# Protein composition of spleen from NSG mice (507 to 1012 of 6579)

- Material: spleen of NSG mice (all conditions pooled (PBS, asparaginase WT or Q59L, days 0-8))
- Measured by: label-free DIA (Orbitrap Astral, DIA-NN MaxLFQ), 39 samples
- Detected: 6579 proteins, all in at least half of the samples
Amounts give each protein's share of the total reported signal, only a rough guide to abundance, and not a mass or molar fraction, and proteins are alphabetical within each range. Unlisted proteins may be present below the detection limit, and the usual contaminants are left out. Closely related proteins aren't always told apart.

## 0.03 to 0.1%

- Acadl
- Aif1
- Akr1b7
- Api5
- C1qbp
- Cct5
- Cmpk1
- Cnn2
- Coro1b
- Ctse
- Dguok
- Eif5
- Glod4
- Hdlbp
- Lbr
- Nmral1
- Nono
- Nup93
- Oat
- Ola1
- Pabpc1
- Pck2
- Prdx3
- Psma1
- Psma3
- Psmb2
- Psmc3
- Rab7a
- Rangap1
- Rbbp9
- Rplp2
- Rps17
- Septin8
- Slc25a11
- Snd1
- Stat1
- Surf4
- Upf1

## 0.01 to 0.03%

- Abce1
- Acaa1a
- Acaa2
- Acads
- Acat1
- Acly
- Aco1
- Acot2
- Acsf2
- Actr1a
- Adk
- Adsl
- Aifm1
- Aimp1
- Ak1
- Ak2
- Ak3
- Akr1b1
- Akr1b10
- Aldh16a1
- Aldh18a1
- Aldh6a1
- Anp32e
- Anxa11
- Ap1g1
- Ap2b1
- Apbb1ip
- Apeh
- Apoe
- Aprt
- Arcn1
- Arf4
- Arf6
- Arhgap1
- Arhgef1
- Arl8b
- Arpc5l
- Arrb1
- Asah1
- Asb6
- Asns
- Ass1
- Atp2a3
- Atp5me
- Atp5mg
- Atp5pb
- Atp5pd
- Atp6v1a
- Atp6v1b2
- B2m
- Bcap31
- Bcat2
- Bin2
- Bpgm
- Bphl
- Bsg
- Btf3
- Bzw1
- Camk2d
- Capn2
- Caprin1
- Casp3
- Cavin1
- Cbr1
- Ccdc136
- Cd44
- Cd82
- Cdc37
- Cdipt
- Cdk1
- Ces1c
- Ces2g
- Clic4
- Cmpk2
- Cnn3
- Col6a1
- Col6a3
- Comt
- Copb2
- Copg1
- Copz1
- Cox5b
- Cox7c
- Cp
- Cpne1
- Cpsf6
- Cpt1a
- Cryl1
- Csde1
- Cse1l
- Csk
- Ctsa
- Cttn
- Cul4a
- Cyb5a
- Cyfip1
- Cyp4b1
- Cyrib
- Dad1
- Dbnl
- Dcps
- Ddb1
- Ddx19a
- Ddx21
- Ddx39a
- Ddx3x
- Ddx6
- Decr1
- Dek
- Derl1
- Dhfr
- Dhrs1
- Dhrs11
- Dhx15
- Dhx9
- Dlat
- Dlst
- Dnajb4
- Dnajc3
- Dnase2
- Dnmt1
- Dock2
- Dpp3
- Dpp7
- Dpysl3
- Dync1i2
- Echs1
- Eci1
- Efhd2
- Ehd2
- Eif1
- Eif2s2
- Eif2s3x
- Eif3d
- Eif3e
- Eif3f
- Eif3g
- Eif3k
- Eif3m
- Eif4a2
- Eif4a3
- Eif4b
- Eif4g1
- Eif5a
- Eif6
- Eml2
- Epb41l2
- Erlin2
- Exoc5
- Ezr
- F13a1
- Farsa
- Farsb
- Fasn
- Fbl
- Fcer1g
- Fech
- Fen1
- Fermt2
- Fkbp1a
- Fkbp2
- Fkbp4
- Flnb
- Flnc
- Fn1
- Fn3krp
- G3bp1
- Galk1
- Ganab
- Gars1
- Gart
- Gatm
- Gclc
- Gclm
- Gda
- Gdi1
- Gdpd2
- Get3
- Gimap4
- Glb1
- Glo1
- Glrx3
- Gmps
- Gna13
- Gnai2
- Gnpda1
- Gpx3
- Gpx4
- Grb2
- Grhpr
- Gsdmd
- Gspt1
- Gstm2
- Gstt1
- Gtpbp1
- H1-0
- H1-1
- H2-K1
- H2-Q9
- H2-T3
- H2az1/H2az2
- Hadh
- Hadhb
- Hars1
- Hck
- Hdac1
- Hdgf
- Hebp1
- Hexa
- Hibadh
- Hibch
- Hk1
- Hk3
- Hmgcs2
- Hnrnpab
- Hnrnph2
- Hnrnpul2
- Hsd11b1
- Hsd17b10
- Hsd17b12
- Hspb1
- Hspg2
- Hsph1
- Iars1
- Icam1
- Ilf2
- Ilf3
- Immt
- Inpp5d
- Ipo5
- Itga1
- Itgad
- Itih4
- Itpa
- Ivd
- Kars1
- Kctd12
- Klc4
- Kng1
- Lamp2
- Lgals3
- Lgals9
- Lin7c
- Lipa
- Lpp
- Lrp1
- Lsp1
- Ltf
- Lyn
- Macf1
- Map2k2
- Map4
- Mapk1
- Mapk14
- Mapre1
- Mars1
- Mat2a
- Mcm3
- Mcm4
- Mcts1
- Me2
- Mob1b/Mob1a
- Mogs
- Mpst
- Mtap
- Mthfd1l
- Mybbp1a
- Myl12b
- Myo1c
- Myo1g
- Naa15
- Nagk
- Nap1l4
- Napa
- Ndufa10
- Ndufa13
- Ndufa6
- Ndufa9
- Ndufs2
- Ndufs3
- Ndufs4
- Nedd4
- Niban1
- Npepps
- Npl
- Nptn
- Nsun2
- Nt5c
- Nt5c3a
- Nudc
- Nudcd2
- Numa1
- Ostf1
- Otub1
- Oxct1
- Pacsin2
- Pafah1b1
- Pafah1b2
- Paics
- Pak2
- Parp1
- Pdcd6ip
- Pde12
- Pdha1
- Pdhb
- Pdlim1
- Pdlim7
- Pebp1
- Pfkm
- Pgm2
- Phb1
- Phgdh
- Picalm
- Pklr
- Plekho2
- Pls3
- Pml
- Pmm2
- Pnpo
- Ppid
- Ppm1b
- Ppp1ca
- Ppp1cb
- Ppp2cb
- Prelp
- Prkaca
- Prmt1
- Prpf19
- Prpf8
- Prps2
- Psd4
- Psma2
- Psma5
- Psmb10
- Psmb3
- Psmb6
- Psmb7
- Psmb8
- Psmc1
- Psmc2
- Psmc4
- Psmd1
- Psmd11
- Psmd12
- Psmd13
- Psmd14
- Psmd2
- Psmd3
- Psmd5
- Psmd7
- Psmf1
- Psmg3
- Ptbp3
- Ester hydrolase C11orf54 homolog (Q91V76)
- Qars1
- Qdpr
- QNG1
- Rab14
- Rab18
- Rab32
- Rab5b
- Rab6a
- Rac1
- Rac2
- Rad23b
- Raly
- Ranbp1
- Rars1
- Rbms1
- Rbmx
- Rcc2
- Rdx
- Rexo2
- Rhag
- Rnf213
- Rnpep
- Rnps1
- Rps11
- Rps20
- Rps24
- Rps27
- Rrbp1
- Rrm1
- Rtcb
- Ruvbl1
- Ruvbl2
- S100a10
- S100a4
- Sacm1l
- Sbds
- Scpep1
- Sdha
- Sec11a
- Sec22b
- Sec31a
- Sec61a1
- Sec61b
- Serpinb6b
- Serpinb9
- Sf3b1
- Sh3gl1
- Shmt2
- Slc16a1
- Slc25a1
- Slc25a21
- Slc29a1
- Slc3a2
- Slc40a1
- Snrpa1
- Snrpd1
- Snrpg
- Sntb2
- Snx3
- Snx5
- Snx6
- Spcs1
- Spcs3
- Sqor
- Srm
- Ssb
- Ssr1
- Ssr4
- St13
- Steap3
- Stmn1
- Stt3a
- Stx7
- Sub1
- Sucla2
- Suclg1
- Sumo2
- Syk
- Tardbp
- Tars1
- Tgfb1i1
- Tmed10
- Tmed9
- Tmem43
- Tmpo
- Tns1
- Tns3
- Tnxb
- Tpd52l2
- Treml1
- Twf1
- Txnrd1
- Uba2
- Ube2i
- Ube2k
- Uggt1
- Ugp2
- Umps
- Uqcrfs1
- Uros
- Vapa
- Vars1
- Vasp
- Vps13c
- Vps26a
- Vps4b
- Vtn
- Vwa5a
- Vwf
- Wars1
- Washc5
- Xpnpep1
- Yars1
- Ywhaq